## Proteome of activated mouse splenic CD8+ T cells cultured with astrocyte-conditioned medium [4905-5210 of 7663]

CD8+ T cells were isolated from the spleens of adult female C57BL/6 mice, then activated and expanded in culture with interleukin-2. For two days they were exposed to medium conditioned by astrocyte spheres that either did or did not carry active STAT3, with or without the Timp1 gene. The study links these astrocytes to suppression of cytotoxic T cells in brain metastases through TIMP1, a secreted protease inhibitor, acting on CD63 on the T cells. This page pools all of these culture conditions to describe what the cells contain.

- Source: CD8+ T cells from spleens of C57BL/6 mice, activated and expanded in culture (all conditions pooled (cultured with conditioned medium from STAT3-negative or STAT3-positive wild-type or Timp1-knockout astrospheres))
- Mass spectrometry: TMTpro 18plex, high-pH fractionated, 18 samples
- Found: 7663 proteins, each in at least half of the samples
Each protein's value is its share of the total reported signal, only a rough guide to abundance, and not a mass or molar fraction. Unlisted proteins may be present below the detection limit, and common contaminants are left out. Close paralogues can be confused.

Rank	Gene	Protein name	Share (ppm)
4905	Fhl3	Four and a half LIM domains protein 3	37
4906	Bri3bp	BRI3-binding protein	37
4907	Gramd2b	GRAM domain-containing protein 2B	37
4908	Slc6a6	Sodium- and chloride-dependent taurine transporter	37
4909	Pawr	PRKC apoptosis WT1 regulator protein	37
4910	Samd1	Sterile alpha motif domain-containing protein 1	37
4911	Cwc27	Spliceosome-associated protein CWC27 homolog	37
4912	B4galt5	Beta-1,4-galactosyltransferase 5	37
4913	Hps5	BLOC-2 complex member HPS5	37
4914	Ahi1	Jouberin	37
4915	Arhgap11a	Rho GTPase-activating protein 11A	37
4916	Vps72	Vacuolar protein sorting-associated protein 72 homolog	37
4917	Rprd1b	Regulation of nuclear pre-mRNA domain-containing protein 1B	37
4918	Dus2	tRNA-dihydrouridine(20) synthase [NAD(P)+]-like	37
4919	C2cd5	C2 domain-containing protein 5	37
4920	Brms1l	Breast cancer metastasis-suppressor 1-like protein	37
4921	Top3a	DNA topoisomerase 3-alpha	37
4922	Fli1	Friend leukemia integration 1 transcription factor	37
4923	S100a6	Protein S100-A6	37
4924	Mapre3	Microtubule-associated protein RP/EB family member 3	37
4925	Malsu1	Mitochondrial assembly of ribosomal large subunit protein 1	37
4926	Bola3	BolA-like protein 3	37
4927	Hmga1	High mobility group protein HMG-I/HMG-Y	37
4928	Prorsd1	Prolyl-tRNA synthetase associated domain-containing protein 1	37
4929	Tyk2	Non-receptor tyrosine-protein kinase TYK2	37
4930	Casd1	N-acetylneuraminate (7)9-O-acetyltransferase	37
4931	Tor1a	Torsin-1A	37
4932	Slbp	Histone RNA hairpin-binding protein	37
4933	Sp140	Sp140 nuclear body protein	37
4934	Slc12a2	Solute carrier family 12 member 2	37
4935	Tmed5	Transmembrane emp24 domain-containing protein 5	37
4936	Stk38l	Serine/threonine-protein kinase 38-like	37
4937	Entpd2	Ectonucleoside triphosphate diphosphohydrolase 2	37
4938	Papolg	Poly(A) polymerase gamma	36
4939	Nagk	N-acetyl-D-glucosamine kinase	36
4940	Rnf25	E3 ubiquitin-protein ligase RNF25	36
4941	Ufm1	Ubiquitin-fold modifier 1	36
4942	Mrrf	Ribosome-recycling factor, mitochondrial	36
4943	Mapk7	Mitogen-activated protein kinase 7	36
4944	Naa40	N-alpha-acetyltransferase 40	36
4945	Dpysl3	Dihydropyrimidinase-related protein 3	36
4946	Abcb6	ATP-binding cassette sub-family B member 6	36
4947	Cep162	Centrosomal protein of 162 kDa	36
4948	Q80WR5	UPF0688 protein C1orf174 homolog	36
4949	Mtif3	Translation initiation factor IF-3, mitochondrial	36
4950	Bcl11b	B-cell lymphoma/leukemia 11B	36
4951	Map3k5	Mitogen-activated protein kinase kinase kinase 5	36
4952	N4bp1	NEDD4-binding protein 1	36
4953	Plekhm1	Pleckstrin homology domain-containing family M member 1	36
4954	Cd274	Programmed cell death 1 ligand 1	36
4955	Taf6	Transcription initiation factor TFIID subunit 6	36
4956	Timm29	Mitochondrial import inner membrane translocase subunit Tim29	36
4957	Nhp2	H/ACA ribonucleoprotein complex subunit 2	36
4958	Senp6	Sentrin-specific protease 6	36
4959	Polr1g	DNA-directed RNA polymerase I subunit RPA34	36
4960	Ugcg	Ceramide glucosyltransferase	36
4961	Elf1	ETS-related transcription factor Elf-1	36
4962	Arl6ip1	ADP-ribosylation factor-like protein 6-interacting protein 1	36
4963	Emc4	ER membrane protein complex subunit 4	36
4964	Bmp1	Bone morphogenetic protein 1	36
4965	Asb6	Ankyrin repeat and SOCS box protein 6	36
4966	Mtcl3	Microtubule cross-linking factor 3	36
4967	Hmg20a	High mobility group protein 20A	36
4968	Pde5a	cGMP-specific 3',5'-cyclic phosphodiesterase	36
4969	Ndufb4	NADH dehydrogenase [ubiquinone] 1 beta subcomplex subunit 4	36
4970	Rmc1	Regulator of MON1-CCZ1 complex	36
4971	Slc26a2	Sulfate transporter	36
4972	Eef1akmt1	EEF1A lysine methyltransferase 1	36
4973	Pex10	Peroxisome biogenesis factor 10	36
4974	Mafk	Transcription factor MafK	36
4975	Eral1	GTPase Era, mitochondrial	36
4976	Exoc6b	Exocyst complex component 6B	36
4977	Mvk	Mevalonate kinase	36
4978	Fem1b	Protein fem-1 homolog B	36
4979	Yes1	Tyrosine-protein kinase Yes	36
4980	Adprs	ADP-ribosylhydrolase ARH3	36
4981	Tubgcp5	Gamma-tubulin complex component 5	36
4982	Usp38	Ubiquitin carboxyl-terminal hydrolase 38	36
4983	Bap1	Ubiquitin carboxyl-terminal hydrolase BAP1	35
4984	Ogg1	N-glycosylase/DNA lyase	35
4985	Dcxr	L-xylulose reductase	35
4986	Gle1	mRNA export factor GLE1	35
4987	Txnip	Thioredoxin-interacting protein	35
4988	Cd8a	T-cell surface glycoprotein CD8 alpha chain	35
4989	Mettl5	rRNA N(6)-adenosine-methyltransferase METTL5	35
4990	Kif13a	Kinesin-like protein KIF13A	35
4991	Adcy3	Adenylate cyclase type 3	35
4992	Gen1	Flap endonuclease GEN homolog 1	35
4993	Ghdc	GH3 domain-containing protein	35
4994	Rab37	Ras-related protein Rab-37	35
4995	Pnpla8	Calcium-independent phospholipase A2-gamma	35
4996	Cd247	T-cell surface glycoprotein CD3 zeta chain	35
4997	Vkorc1l1	Vitamin K epoxide reductase complex subunit 1-like protein 1	35
4998	Brk1	Protein BRICK1	35
4999	Arhgap12	Rho GTPase-activating protein 12	35
5000	Smpd1	Sphingomyelin phosphodiesterase	35
5001	Mettl27	Methyltransferase like 27	35
5002	Nme3	Nucleoside diphosphate kinase 3	35
5003	Ubn1	Ubinuclein-1	35
5004	Haspin	Serine/threonine-protein kinase haspin	35
5005	Manea	Glycoprotein endo-alpha-1,2-mannosidase	35
5006	Washc1	WASH complex subunit 1	35
5007	Vezt	Vezatin	35
5008	Nucks1	Nuclear ubiquitous casein and cyclin-dependent kinase substrate 1	35
5009	Commd3	COMM domain-containing protein 3	35
5010	Zc2hc1a	Zinc finger C2HC domain-containing protein 1A	35
5011	Kras	GTPase KRas	35
5012	Atg5	Autophagy protein 5	35
5013	Prorp	Mitochondrial ribonuclease P catalytic subunit	35
5014	Tmx1	Thioredoxin-related transmembrane protein 1	35
5015	Fam136a	Protein FAM136A	35
5016	Asf1a	Histone chaperone ASF1A	35
5017	Selenoo	Protein adenylyltransferase SelO, mitochondrial	35
5018	Cdca3	Cell division cycle-associated protein 3	35
5019	Rpp14	Ribonuclease P protein subunit p14	35
5020	Nacc1	Nucleus accumbens-associated protein 1	35
5021	Ccnl2	Cyclin-L2	35
5022	Lzts2	Leucine zipper putative tumor suppressor 2	35
5023	Tmem126b	Complex I assembly factor TMEM126B, mitochondrial	35
5024	Tmem192	Transmembrane protein 192	35
5025	Itga1	Integrin alpha-1	35
5026	Ndrg3	Protein NDRG3	35
5027	Bckdha	2-oxoisovalerate dehydrogenase subunit alpha, mitochondrial	35
5028	Ranbp10	Ran-binding protein 10	35
5029	Utp14b	U3 small nucleolar RNA-associated protein 14 homolog B	35
5030	Btf3l4	Transcription factor BTF3 homolog 4	34
5031	Ifi204	Interferon-activable protein 204	34
5032	Cep152	Centrosomal protein of 152 kDa	34
5033	Fahd1	Oxaloacetate tautomerase FAHD1, mitochondrial	34
5034	Ice2	Little elongation complex subunit 2	34
5035	Mettl14	N(6)-adenosine-methyltransferase non-catalytic subunit METTL14	34
5036	C2	Complement C2	34
5037	Stk25	Serine/threonine-protein kinase 25	34
5038	Ubap1	Ubiquitin-associated protein 1	34
5039	Gpr171	G-protein coupled receptor 171	34
5040	Eeig1	Early estrogen-induced gene 1 protein	34
5041	Gnaq	Guanine nucleotide-binding protein G(q) subunit alpha	34
5042	Nkiras2	NF-kappa-B inhibitor-interacting Ras-like protein 2	34
5043	Hgsnat	Heparan-alpha-glucosaminide N-acetyltransferase	34
5044	Nudt4	Diphosphoinositol polyphosphate phosphohydrolase 2	34
5045	Dhx35	Probable ATP-dependent RNA helicase DHX35	34
5046	Camk1d	Calcium/calmodulin-dependent protein kinase type 1D	34
5047	Pvr	Poliovirus receptor	34
5048	Icos	Inducible T-cell costimulator	34
5049	Bloc1s4	Biogenesis of lysosome-related organelles complex 1 subunit 4	34
5050	Plekhm2	Pleckstrin homology domain-containing family M member 2	34
5051	Actr5	Actin-related protein 5	34
5052	Ptrh1	Probable peptidyl-tRNA hydrolase	34
5053	Ahdc1	Transcription factor Gibbin	34
5054	Rbmx2	RNA-binding motif protein, X-linked 2	34
5055	Ppp6r2	Serine/threonine-protein phosphatase 6 regulatory subunit 2	34
5056	Relb	Transcription factor RelB	34
5057	Rbl2	Retinoblastoma-like protein 2	34
5058	Gzmf	Granzyme F	34
5059	Ncf4	Neutrophil cytosol factor 4	34
5060	Trpm7	Transient receptor potential cation channel subfamily M member 7	34
5061	Ctdspl2	CTD small phosphatase-like protein 2	34
5062	Polr3f	DNA-directed RNA polymerase III subunit RPC6	34
5063	Itgb1bp1	Integrin beta-1-binding protein 1	34
5064	Chek2	Serine/threonine-protein kinase Chk2	34
5065	Pusl1	tRNA pseudouridine synthase-like 1	34
5066	Kct2	Keratinocyte-associated transmembrane protein 2	34
5067	B4galt7	Beta-1,4-galactosyltransferase 7	34
5068	Nin	Ninein	34
5069	Sap130	Histone deacetylase complex subunit SAP130	34
5070	Zdhhc17	Palmitoyltransferase ZDHHC17	34
5071	Cstf2t	Cleavage stimulation factor subunit 2 tau variant	34
5072	Rer1	Protein RER1	34
5073	Aasdhppt	L-aminoadipate-semialdehyde dehydrogenase-phosphopantetheinyl transferase	34
5074	Mief1	Mitochondrial dynamics protein MID51	34
5075	Gstcd	Glutathione S-transferase C-terminal domain-containing protein	34
5076	Mrs2	Magnesium transporter MRS2 homolog, mitochondrial	34
5077	Abca2	ATP-binding cassette sub-family A member 2	34
5078	Limch1	LIM and calponin homology domains-containing protein 1	34
5079	Dynll1	Dynein light chain 1, cytoplasmic	34
5080	Tpm3	Tropomyosin alpha-3 chain	34
5081	Adam19	Disintegrin and metalloproteinase domain-containing protein 19	34
5082	Tlcd4	TLC domain-containing protein 4	34
5083	Vps26c	Vacuolar protein sorting-associated protein 26C	34
5084	Srebf2	Sterol regulatory element-binding protein 2	34
5085	Tmem126a	Transmembrane protein 126A	34
5086	Klhl6	Kelch-like protein 6	34
5087	Slain2	SLAIN motif-containing protein 2	34
5088	Mrpl53	Large ribosomal subunit protein mL53	34
5089	Cep57	Centrosomal protein of 57 kDa	34
5090	Rras	Ras-related protein R-Ras	34
5091	Ankib1	Ankyrin repeat and IBR domain-containing protein 1	34
5092	Rttn	Rotatin	33
5093	Ppp1r13b	Apoptosis-stimulating of p53 protein 1	33
5094	Aplp2	Amyloid beta precursor like protein 2	33
5095	Kansl3	KAT8 regulatory NSL complex subunit 3	33
5096	Cst3	Cystatin-C	33
5097	Znf22	Zinc finger protein 22	33
5098	Fam118b	Protein FAM118B	33
5099	Ndufaf5	Arginine-hydroxylase NDUFAF5, mitochondrial	33
5100	Derl1	Derlin-1	33
5101	Klhl11	Kelch-like protein 11	33
5102	Sidt2	SID1 transmembrane family member 2	33
5103	Nfatc2ip	NFATC2-interacting protein	33
5104	Dnajc5	DnaJ homolog subfamily C member 5	33
5105	Kifap3	Kinesin-associated protein 3	33
5106	Kifbp	KIF-binding protein	33
5107	Capza1	F-actin-capping protein subunit alpha-1	33
5108	Snx33	Sorting nexin-33	33
5109	Ttpal	Alpha-tocopherol transfer protein-like	33
5110	Hif1an	Hypoxia-inducible factor 1-alpha inhibitor	33
5111	Polr2m	DNA-directed RNA polymerase II subunit GRINL1A	33
5112	Tbc1d23	TBC1 domain family member 23	33
5113	Mcm10	Protein MCM10 homolog	33
5114	Appbp2	Amyloid protein-binding protein 2	33
5115	Bles03	UPF0696 protein C11orf68 homolog	33
5116	Clcn7	H(+)/Cl(-) exchange transporter 7	33
5117	Aida	Axin interactor, dorsalization-associated protein	33
5118	Dhdds	Dehydrodolichyl diphosphate synthase complex subunit Dhdds	33
5119	Strada	STE20-related kinase adapter protein alpha	33
5120	Mtrr	Methionine synthase reductase	33
5121	Ndor1	NADPH-dependent diflavin oxidoreductase 1	33
5122	Prdm2	PR domain zinc finger protein 2	33
5123	Fbxl20	F-box/LRR-repeat protein 20	33
5124	Csnk2b	Casein kinase II subunit beta	33
5125	Jpt2	Jupiter microtubule associated homolog 2	33
5126	Med15	Mediator of RNA polymerase II transcription subunit 15	33
5127	Zbtb7a	Zinc finger and BTB domain-containing protein 7A	33
5128	Mocs1	Molybdenum cofactor biosynthesis protein 1	33
5129	Eef1akmt2	EEF1A lysine methyltransferase 2	33
5130	Pitpnm1	Membrane-associated phosphatidylinositol transfer protein 1	33
5131	Exd2	Exonuclease 3'-5' domain-containing protein 2	33
5132	Smcr8	Guanine nucleotide exchange protein SMCR8	33
5133	H1-6	Histone H1t	33
5134	Tmem70	Transmembrane protein 70, mitochondrial	33
5135	Trmt61a	tRNA (adenine(58)-N(1))-methyltransferase catalytic subunit TRMT61A	33
5136	Tubgcp4	Gamma-tubulin complex component 4	33
5137	Cnot11	CCR4-NOT transcription complex subunit 11	33
5138	Lman2l	VIP36-like protein	33
5139	Mis18bp1	Mis18-binding protein 1	33
5140	Speg	Striated muscle-specific serine/threonine-protein kinase	33
5141	Naa20	N-alpha-acetyltransferase 20	33
5142	Tmx4	Thioredoxin-related transmembrane protein 4	33
5143	Pigg	Phosphatidylinositol glycan anchor biosynthesis, class G	33
5144	Irgq	Immunity-related GTPase family Q protein	33
5145	Pomt1	Protein O-mannosyl-transferase 1	33
5146	Scamp5	Secretory carrier-associated membrane protein 5	33
5147	Atpsckmt	ATP synthase subunit C lysine N-methyltransferase	33
5148	Isca2	Iron-sulfur cluster assembly 2 homolog, mitochondrial	33
5149	Sgk3	Serine/threonine-protein kinase Sgk3	33
5150	Mrpl17	Large ribosomal subunit protein bL17m	33
5151	Hint3	Adenosine 5'-monophosphoramidase HINT3	33
5152	Nherf2	Na(+)/H(+) exchange regulatory cofactor NHE-RF2	32
5153	Mlf2	Myeloid leukemia factor 2	32
5154	Adam9	Disintegrin and metalloproteinase domain-containing protein 9	32
5155	Rab19	Ras-related protein Rab-19	32
5156	Senp7	Sentrin-specific protease 7	32
5157	Ttc12	Tetratricopeptide repeat protein 12	32
5158	Nt5e	5'-nucleotidase	32
5159	Asf1b	Histone chaperone ASF1B	32
5160	Abhd11	sn-1-specific diacylglycerol lipase ABHD11	32
5161	Terf2	Telomeric repeat-binding factor 2	32
5162	Ube2d3/Ube2d2	Ubiquitin-conjugating enzyme E2 D3	32
5163	Iscu	Iron-sulfur cluster assembly enzyme ISCU	32
5164	Tmem205	Transmembrane protein 205	32
5165	Card6	Caspase recruitment domain family, member 6	32
5166	Txlng	Gamma-taxilin	32
5167	Them6	Protein THEM6	32
5168	Fam32a	Protein FAM32A	32
5169	Mpp7	MAGUK p55 subfamily member 7	32
5170	Znf687	Zinc finger protein 687	32
5171	Hdac4	Histone deacetylase 4	32
5172	Ly6c2/Ly6c1	Lymphocyte antigen 6C2	32
5173	Tle5	TLE family member 5	32
5174	Nlrc5	Protein NLRC5	32
5175	Phf20l1	PHD finger protein 20-like protein 1	32
5176	Ckap2l	Cytoskeleton-associated protein 2-like	32
5177	Pomgnt1	Protein O-linked-mannose beta-1,2-N-acetylglucosaminyltransferase 1	32
5178	Hycc1	Hyccin	32
5179	Zdhhc3	Palmitoyltransferase ZDHHC3	32
5180	Bcs1l	Mitochondrial chaperone BCS1	32
5181	Ammecr1l	AMMECR1-like protein	32
5182	Chchd2	Coiled-coil-helix-coiled-coil-helix domain-containing protein 2	32
5183	Snrpf	Small nuclear ribonucleoprotein F	32
5184	Pinx1	PIN2/TERF1-interacting telomerase inhibitor 1	32
5185	Stambpl1	AMSH-like protease	32
5186	Ptprj	Receptor-type tyrosine-protein phosphatase eta	32
5187	Nipa2/Nipal1	Magnesium transporter NIPA2	32
5188	Impact	Protein IMPACT	32
5189	Zfpl1	Zinc finger protein-like 1	32
5190	Alg6	Dolichyl pyrophosphate Man9GlcNAc2 alpha-1,3-glucosyltransferase	32
5191	Rybp	RING1 and YY1-binding protein	32
5192	Sgo2a	Shugoshin 2A	32
5193	Spc24	Kinetochore protein Spc24	32
5194	Parvb	Beta-parvin	32
5195	Chchd4	Mitochondrial intermembrane space import and assembly protein 40	32
5196	Ercc6	DNA excision repair protein ERCC-6	32
5197	Trim34a	E3 ubiquitin-protein ligase TRIM34A	32
5198	Epn2	Epsin-2	32
5199	Osbpl2	Oxysterol-binding protein-related protein 2	32
5200	Lmbrd2	G-protein coupled receptor-associated protein LMBRD2	32
5201	2700097O09Rik	RIKEN cDNA 2700097O09 gene	32
5202	Rbm15b	Putative RNA-binding protein 15B	32
5203	Rsbn1	Lysine-specific demethylase 9	32
5204	Znf706	Zinc finger protein 706	32
5205	Cenpt	Centromere protein T	32
5206	Dtna	Dystrobrevin alpha	32
5207	Slc25a51	Mitochondrial nicotinamide adenine dinucleotide transporter SLC25A51	32
5208	Kifc5b	Kinesin-like protein	32
5209	Bclaf3	BCLAF1 and THRAP3 family member 3	32
5210	Cops7b	COP9 signalosome complex subunit 7b	32